# Proteins of laser-microdissected stroma from human primary small-intestinal neuroendocrine tumours (rows 1–197 of 791)

The connective-tissue stroma around tumour nests in primary small-intestinal neuroendocrine tumours was isolated by laser capture microdissection, and its proteins were identified and counted by mass spectrometry. Stroma holds the extracellular matrix, fibroblasts, vessels and, where the tumour invades the bowel wall, smooth muscle. These tumours are known for inducing fibrosis, especially in the mesentery.

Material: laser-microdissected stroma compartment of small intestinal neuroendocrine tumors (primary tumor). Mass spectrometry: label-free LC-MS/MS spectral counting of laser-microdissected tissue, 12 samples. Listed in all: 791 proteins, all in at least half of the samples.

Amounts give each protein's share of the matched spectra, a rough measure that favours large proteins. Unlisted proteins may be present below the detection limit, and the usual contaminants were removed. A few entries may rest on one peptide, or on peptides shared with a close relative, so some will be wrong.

{"rank": 1, "gene": "COL1A1", "amount (%)": 8.4, "detected_in": "12/12"}
{"rank": 2, "gene": "COL3A1", "amount (%)": 7.5, "detected_in": "12/12"}
{"rank": 3, "gene": "COL1A2", "amount (%)": 5.6, "detected_in": "12/12"}
{"rank": 4, "gene": "COL6A3", "amount (%)": 3.6, "detected_in": "12/12"}
{"rank": 5, "gene": "FLNA", "amount (%)": 3.4, "detected_in": "12/12"}
{"rank": 6, "gene": "MYH11", "amount (%)": 2.9, "detected_in": "12/12"}
{"rank": 7, "gene": "FBN1", "amount (%)": 1.6, "detected_in": "12/12"}
{"rank": 8, "gene": "HSPG2", "amount (%)": 1.5, "detected_in": "12/12"}
{"rank": 9, "gene": "ACTA2/ACTG2/ACTC1", "amount (%)": 1.5, "detected_in": "9/12"}
{"rank": 10, "gene": "TLN1", "amount (%)": 1.1, "detected_in": "12/12"}
{"rank": 11, "gene": "COL6A1", "amount (%)": 1, "detected_in": "12/12"}
{"rank": 12, "gene": "DES", "amount (%)": 1, "detected_in": "12/12"}
{"rank": 13, "gene": "COL6A2", "amount (%)": 1, "detected_in": "12/12"}
{"rank": 14, "gene": "VCL", "amount (%)": 0.96, "detected_in": "12/12"}
{"rank": 15, "gene": "VIM", "amount (%)": 0.83, "detected_in": "12/12"}
{"rank": 16, "gene": "ACTB/ACTG1", "amount (%)": 0.77, "detected_in": "7/12"}
{"rank": 17, "gene": "CHGA", "amount (%)": 0.73, "detected_in": "12/12"}
{"rank": 18, "gene": "FLNC", "amount (%)": 0.71, "detected_in": "12/12"}
{"rank": 19, "gene": "PLEC", "amount (%)": 0.7, "detected_in": "12/12"}
{"rank": 20, "gene": "MYH9", "amount (%)": 0.69, "detected_in": "12/12"}
{"rank": 21, "gene": "COL4A2", "amount (%)": 0.65, "detected_in": "12/12"}
{"rank": 22, "gene": "TAGLN", "amount (%)": 0.64, "detected_in": "12/12"}
{"rank": 23, "gene": "ACTN4", "amount (%)": 0.64, "detected_in": "12/12"}
{"rank": 24, "gene": "COL5A2", "amount (%)": 0.64, "detected_in": "12/12"}
{"rank": 25, "gene": "AHNAK", "amount (%)": 0.63, "detected_in": "12/12"}
{"rank": 26, "gene": "ACTN1", "amount (%)": 0.62, "detected_in": "12/12"}
{"rank": 27, "gene": "CALD1", "amount (%)": 0.62, "detected_in": "12/12"}
{"rank": 28, "gene": "LMNA", "amount (%)": 0.61, "detected_in": "12/12"}
{"rank": 29, "gene": "TPM1", "amount (%)": 0.57, "detected_in": "12/12"}
{"rank": 30, "gene": "COL5A1", "amount (%)": 0.49, "detected_in": "12/12"}
{"rank": 31, "gene": "TNXB", "amount (%)": 0.49, "detected_in": "12/12"}
{"rank": 32, "gene": "COL4A1", "amount (%)": 0.48, "detected_in": "12/12"}
{"rank": 33, "gene": "TNC", "amount (%)": 0.47, "detected_in": "12/12"}
{"rank": 34, "gene": "CHGB", "amount (%)": 0.4, "detected_in": "12/12"}
{"rank": 35, "gene": "BGN", "amount (%)": 0.4, "detected_in": "12/12"}
{"rank": 36, "gene": "EMILIN1", "amount (%)": 0.39, "detected_in": "12/12"}
{"rank": 37, "gene": "LUM", "amount (%)": 0.39, "detected_in": "12/12"}
{"rank": 38, "gene": "H4C1", "amount (%)": 0.39, "detected_in": "12/12"}
{"rank": 39, "gene": "TGM2", "amount (%)": 0.38, "detected_in": "12/12"}
{"rank": 40, "gene": "TUBA1B/TUBA1A", "amount (%)": 0.37, "detected_in": "12/12"}
{"rank": 41, "gene": "PRELP", "amount (%)": 0.36, "detected_in": "12/12"}
{"rank": 42, "gene": "PKM", "amount (%)": 0.36, "detected_in": "12/12"}
{"rank": 43, "gene": "GAPDH", "amount (%)": 0.35, "detected_in": "12/12"}
{"rank": 44, "gene": "LAMB2", "amount (%)": 0.34, "detected_in": "12/12"}
{"rank": 45, "gene": "ANXA6", "amount (%)": 0.34, "detected_in": "12/12"}
{"rank": 46, "gene": "TNS1", "amount (%)": 0.34, "detected_in": "12/12"}
{"rank": 47, "gene": "LAMC1", "amount (%)": 0.34, "detected_in": "12/12"}
{"rank": 48, "gene": "TGFBI", "amount (%)": 0.33, "detected_in": "12/12"}
{"rank": 49, "gene": "TUBB", "amount (%)": 0.33, "detected_in": "12/12"}
{"rank": 50, "gene": "LAMA5", "amount (%)": 0.32, "detected_in": "12/12"}
{"rank": 51, "gene": "SORBS1", "amount (%)": 0.3, "detected_in": "12/12"}
{"rank": 52, "gene": "FN1", "amount (%)": 0.29, "detected_in": "12/12"}
{"rank": 53, "gene": "TPI1", "amount (%)": 0.29, "detected_in": "12/12"}
{"rank": 54, "gene": "IGHG1", "amount (%)": 0.28, "detected_in": "12/12"}
{"rank": 55, "gene": "C3", "amount (%)": 0.27, "detected_in": "12/12"}
{"rank": 56, "gene": "HSPA1A/HSPA1B", "amount (%)": 0.27, "detected_in": "12/12"}
{"rank": 57, "gene": "CKB", "amount (%)": 0.27, "detected_in": "12/12"}
{"rank": 58, "gene": "MYL9", "amount (%)": 0.27, "detected_in": "12/12"}
{"rank": 59, "gene": "CNN1", "amount (%)": 0.26, "detected_in": "12/12"}
{"rank": 60, "gene": "SYNPO2", "amount (%)": 0.25, "detected_in": "12/12"}
{"rank": 61, "gene": "COL12A1", "amount (%)": 0.25, "detected_in": "12/12"}
{"rank": 62, "gene": "AOC3", "amount (%)": 0.25, "detected_in": "12/12"}
{"rank": 63, "gene": "ALDH1A1", "amount (%)": 0.25, "detected_in": "12/12"}
{"rank": 64, "gene": "PGK1", "amount (%)": 0.24, "detected_in": "12/12"}
{"rank": 65, "gene": "HSPB1", "amount (%)": 0.24, "detected_in": "12/12"}
{"rank": 66, "gene": "ENO1", "amount (%)": 0.24, "detected_in": "12/12"}
{"rank": 67, "gene": "MYLK", "amount (%)": 0.23, "detected_in": "12/12"}
{"rank": 68, "gene": "ADH1B/ADH1A", "amount (%)": 0.22, "detected_in": "12/12"}
{"rank": 69, "gene": "KRT8", "amount (%)": 0.22, "detected_in": "12/12"}
{"rank": 70, "gene": "TPM2", "amount (%)": 0.21, "detected_in": "12/12"}
{"rank": 71, "gene": "IGKC", "amount (%)": 0.21, "detected_in": "12/12"}
{"rank": 72, "gene": "DPYSL2", "amount (%)": 0.2, "detected_in": "12/12"}
{"rank": 73, "gene": "GSN", "amount (%)": 0.2, "detected_in": "12/12"}
{"rank": 74, "gene": "PFN1", "amount (%)": 0.2, "detected_in": "12/12"}
{"rank": 75, "gene": "ANXA5", "amount (%)": 0.19, "detected_in": "12/12"}
{"rank": 76, "gene": "NID1", "amount (%)": 0.19, "detected_in": "12/12"}
{"rank": 77, "gene": "MSN", "amount (%)": 0.18, "detected_in": "12/12"}
{"rank": 78, "gene": "ANXA2", "amount (%)": 0.18, "detected_in": "12/12"}
{"rank": 79, "gene": "CBR1", "amount (%)": 0.18, "detected_in": "12/12"}
{"rank": 80, "gene": "HSPA8", "amount (%)": 0.18, "detected_in": "12/12"}
{"rank": 81, "gene": "PGM5", "amount (%)": 0.18, "detected_in": "12/12"}
{"rank": 82, "gene": "CAVIN1", "amount (%)": 0.18, "detected_in": "12/12"}
{"rank": 83, "gene": "SMTN", "amount (%)": 0.18, "detected_in": "12/12"}
{"rank": 84, "gene": "ATP5F1B", "amount (%)": 0.18, "detected_in": "12/12"}
{"rank": 85, "gene": "MYL6", "amount (%)": 0.18, "detected_in": "12/12"}
{"rank": 86, "gene": "ASPN", "amount (%)": 0.18, "detected_in": "12/12"}
{"rank": 87, "gene": "CSRP1", "amount (%)": 0.17, "detected_in": "12/12"}
{"rank": 88, "gene": "UBA1", "amount (%)": 0.17, "detected_in": "12/12"}
{"rank": 89, "gene": "COL14A1", "amount (%)": 0.17, "detected_in": "12/12"}
{"rank": 90, "gene": "PEBP1", "amount (%)": 0.17, "detected_in": "12/12"}
{"rank": 91, "gene": "PDIA3", "amount (%)": 0.17, "detected_in": "12/12"}
{"rank": 92, "gene": "HNRNPA2B1", "amount (%)": 0.17, "detected_in": "12/12"}
{"rank": 93, "gene": "CALM1", "amount (%)": 0.16, "detected_in": "12/12"}
{"rank": 94, "gene": "ALDOA", "amount (%)": 0.16, "detected_in": "12/12"}
{"rank": 95, "gene": "EEF1A1/EEF1A1P5", "amount (%)": 0.15, "detected_in": "12/12"}
{"rank": 96, "gene": "DPYSL3", "amount (%)": 0.15, "detected_in": "12/12"}
{"rank": 97, "gene": "ATP5F1A", "amount (%)": 0.15, "detected_in": "12/12"}
{"rank": 98, "gene": "LPP", "amount (%)": 0.15, "detected_in": "12/12"}
{"rank": 99, "gene": "PDLIM7", "amount (%)": 0.15, "detected_in": "12/12"}
{"rank": 100, "gene": "KCTD12", "amount (%)": 0.14, "detected_in": "12/12"}
{"rank": 101, "gene": "MYO1C", "amount (%)": 0.14, "detected_in": "12/12"}
{"rank": 102, "gene": "TUBB4B", "amount (%)": 0.14, "detected_in": "12/12"}
{"rank": 103, "gene": "TAGLN2", "amount (%)": 0.14, "detected_in": "12/12"}
{"rank": 104, "gene": "PALLD", "amount (%)": 0.14, "detected_in": "12/12"}
{"rank": 105, "gene": "UBB/UBC/RPS27A/…", "amount (%)": 0.14, "detected_in": "12/12"}
{"rank": 106, "gene": "FBLN1", "amount (%)": 0.14, "detected_in": "12/12"}
{"rank": 107, "gene": "CYB5R3", "amount (%)": 0.14, "detected_in": "12/12"}
{"rank": 108, "gene": "EHD2", "amount (%)": 0.14, "detected_in": "12/12"}
{"rank": 109, "gene": "HBA1", "amount (%)": 0.13, "detected_in": "12/12"}
{"rank": 110, "gene": "OGN", "amount (%)": 0.13, "detected_in": "12/12"}
{"rank": 111, "gene": "YWHAZ", "amount (%)": 0.13, "detected_in": "12/12"}
{"rank": 112, "gene": "LMNB2", "amount (%)": 0.13, "detected_in": "12/12"}
{"rank": 113, "gene": "PCSK1N", "amount (%)": 0.13, "detected_in": "12/12"}
{"rank": 114, "gene": "PGAM1", "amount (%)": 0.13, "detected_in": "10/12"}
{"rank": 115, "gene": "COL2A1", "amount (%)": 0.13, "detected_in": "12/12"}
{"rank": 116, "gene": "APOA1", "amount (%)": 0.13, "detected_in": "12/12"}
{"rank": 117, "gene": "TPSB2/TPSAB1", "amount (%)": 0.12, "detected_in": "11/12"}
{"rank": 118, "gene": "LGALS1", "amount (%)": 0.12, "detected_in": "12/12"}
{"rank": 119, "gene": "H2BC17/H2BC3/H2BC26", "amount (%)": 0.12, "detected_in": "6/12"}
{"rank": 120, "gene": "YWHAE", "amount (%)": 0.12, "detected_in": "12/12"}
{"rank": 121, "gene": "MDH2", "amount (%)": 0.12, "detected_in": "12/12"}
{"rank": 122, "gene": "AMBP", "amount (%)": 0.12, "detected_in": "12/12"}
{"rank": 123, "gene": "ITGB1", "amount (%)": 0.12, "detected_in": "12/12"}
{"rank": 124, "gene": "CLTC", "amount (%)": 0.12, "detected_in": "12/12"}
{"rank": 125, "gene": "DDC", "amount (%)": 0.12, "detected_in": "12/12"}
{"rank": 126, "gene": "MYL12B/MYL12A", "amount (%)": 0.11, "detected_in": "12/12"}
{"rank": 127, "gene": "PARK7", "amount (%)": 0.11, "detected_in": "12/12"}
{"rank": 128, "gene": "DCN", "amount (%)": 0.11, "detected_in": "12/12"}
{"rank": 129, "gene": "HSP90AA1", "amount (%)": 0.11, "detected_in": "12/12"}
{"rank": 130, "gene": "WDR1", "amount (%)": 0.11, "detected_in": "12/12"}
{"rank": 131, "gene": "SPTBN1", "amount (%)": 0.11, "detected_in": "12/12"}
{"rank": 132, "gene": "SERPINA1", "amount (%)": 0.11, "detected_in": "12/12"}
{"rank": 133, "gene": "CAVIN3", "amount (%)": 0.11, "detected_in": "12/12"}
{"rank": 134, "gene": "COL18A1", "amount (%)": 0.11, "detected_in": "12/12"}
{"rank": 135, "gene": "SYNM", "amount (%)": 0.11, "detected_in": "11/12"}
{"rank": 136, "gene": "IQGAP1", "amount (%)": 0.11, "detected_in": "12/12"}
{"rank": 137, "gene": "PRDX6", "amount (%)": 0.11, "detected_in": "12/12"}
{"rank": 138, "gene": "TTR", "amount (%)": 0.11, "detected_in": "12/12"}
{"rank": 139, "gene": "FHL1", "amount (%)": 0.11, "detected_in": "12/12"}
{"rank": 140, "gene": "EFEMP1", "amount (%)": 0.11, "detected_in": "12/12"}
{"rank": 141, "gene": "CORO1C", "amount (%)": 0.1, "detected_in": "12/12"}
{"rank": 142, "gene": "MACROH2A1", "amount (%)": 0.1, "detected_in": "12/12"}
{"rank": 143, "gene": "HSPA5", "amount (%)": 0.1, "detected_in": "12/12"}
{"rank": 144, "gene": "HSPA9", "amount (%)": 0.1, "detected_in": "12/12"}
{"rank": 145, "gene": "PPIA", "amount (%)": 0.1, "detected_in": "12/12"}
{"rank": 146, "gene": "PRDX2", "amount (%)": 0.099, "detected_in": "12/12"}
{"rank": 147, "gene": "HSP90AB1", "amount (%)": 0.099, "detected_in": "12/12"}
{"rank": 148, "gene": "KRT18", "amount (%)": 0.097, "detected_in": "12/12"}
{"rank": 149, "gene": "MAP4", "amount (%)": 0.097, "detected_in": "12/12"}
{"rank": 150, "gene": "A2M", "amount (%)": 0.097, "detected_in": "11/12"}
{"rank": 151, "gene": "IGHA1", "amount (%)": 0.097, "detected_in": "12/12"}
{"rank": 152, "gene": "TKT", "amount (%)": 0.096, "detected_in": "12/12"}
{"rank": 153, "gene": "COL15A1", "amount (%)": 0.096, "detected_in": "12/12"}
{"rank": 154, "gene": "PTMA", "amount (%)": 0.096, "detected_in": "12/12"}
{"rank": 155, "gene": "PCSK1", "amount (%)": 0.092, "detected_in": "12/12"}
{"rank": 156, "gene": "CLU", "amount (%)": 0.092, "detected_in": "12/12"}
{"rank": 157, "gene": "DYNC1H1", "amount (%)": 0.091, "detected_in": "12/12"}
{"rank": 158, "gene": "SPTAN1", "amount (%)": 0.091, "detected_in": "12/12"}
{"rank": 159, "gene": "SEPTIN2", "amount (%)": 0.09, "detected_in": "12/12"}
{"rank": 160, "gene": "TGFB1I1", "amount (%)": 0.089, "detected_in": "12/12"}
{"rank": 161, "gene": "SELENBP1", "amount (%)": 0.089, "detected_in": "12/12"}
{"rank": 162, "gene": "VTN", "amount (%)": 0.089, "detected_in": "12/12"}
{"rank": 163, "gene": "CFL1", "amount (%)": 0.088, "detected_in": "12/12"}
{"rank": 164, "gene": "ANXA1", "amount (%)": 0.088, "detected_in": "12/12"}
{"rank": 165, "gene": "HPX", "amount (%)": 0.087, "detected_in": "11/12"}
{"rank": 166, "gene": "CLIC1", "amount (%)": 0.087, "detected_in": "12/12"}
{"rank": 167, "gene": "H2AC11/H2AC7/H2AC20/…", "amount (%)": 0.085, "detected_in": "6/12"}
{"rank": 168, "gene": "VCAN", "amount (%)": 0.085, "detected_in": "10/12"}
{"rank": 169, "gene": "COL10A1", "amount (%)": 0.085, "detected_in": "9/12"}
{"rank": 170, "gene": "LDHB", "amount (%)": 0.084, "detected_in": "12/12"}
{"rank": 171, "gene": "TPM3", "amount (%)": 0.083, "detected_in": "12/12"}
{"rank": 172, "gene": "IGHG2", "amount (%)": 0.082, "detected_in": "12/12"}
{"rank": 173, "gene": "FBLN5", "amount (%)": 0.082, "detected_in": "11/12"}
{"rank": 174, "gene": "ILK", "amount (%)": 0.081, "detected_in": "12/12"}
{"rank": 175, "gene": "H1-3", "amount (%)": 0.081, "detected_in": "7/12"}
{"rank": 176, "gene": "RTN4", "amount (%)": 0.081, "detected_in": "12/12"}
{"rank": 177, "gene": "ALDH1B1", "amount (%)": 0.08, "detected_in": "12/12"}
{"rank": 178, "gene": "VCP", "amount (%)": 0.079, "detected_in": "12/12"}
{"rank": 179, "gene": "DDAH2", "amount (%)": 0.078, "detected_in": "12/12"}
{"rank": 180, "gene": "NID2", "amount (%)": 0.078, "detected_in": "10/12"}
{"rank": 181, "gene": "GPI", "amount (%)": 0.077, "detected_in": "12/12"}
{"rank": 182, "gene": "PDLIM3", "amount (%)": 0.077, "detected_in": "12/12"}
{"rank": 183, "gene": "EEF2", "amount (%)": 0.077, "detected_in": "12/12"}
{"rank": 184, "gene": "ALDH2", "amount (%)": 0.076, "detected_in": "12/12"}
{"rank": 185, "gene": "LAMA4", "amount (%)": 0.076, "detected_in": "12/12"}
{"rank": 186, "gene": "H1-0", "amount (%)": 0.075, "detected_in": "12/12"}
{"rank": 187, "gene": "FGG", "amount (%)": 0.075, "detected_in": "11/12"}
{"rank": 188, "gene": "SEPTIN7", "amount (%)": 0.074, "detected_in": "12/12"}
{"rank": 189, "gene": "HADHB", "amount (%)": 0.074, "detected_in": "12/12"}
{"rank": 190, "gene": "DPT", "amount (%)": 0.074, "detected_in": "12/12"}
{"rank": 191, "gene": "SOD1", "amount (%)": 0.073, "detected_in": "11/12"}
{"rank": 192, "gene": "HNRNPK", "amount (%)": 0.072, "detected_in": "12/12"}
{"rank": 193, "gene": "COL5A3", "amount (%)": 0.072, "detected_in": "12/12"}
{"rank": 194, "gene": "IGLL5/IGLC1", "amount (%)": 0.072, "detected_in": "10/12"}
{"rank": 195, "gene": "NPEPPS", "amount (%)": 0.072, "detected_in": "9/12"}
{"rank": 196, "gene": "HNRNPA1", "amount (%)": 0.071, "detected_in": "12/12"}
{"rank": 197, "gene": "CAV1", "amount (%)": 0.071, "detected_in": "12/12"}

Fibrillar collagens I and III and collagen VI lead the list, followed by smooth-muscle proteins such as MYH11, smooth-muscle actin, desmin, transgelin and caldesmon. The smooth-muscle proteins probably come partly from the invaded intestinal muscle wall. Chromogranin-A and secretogranin-1 show that some tumour cells were included.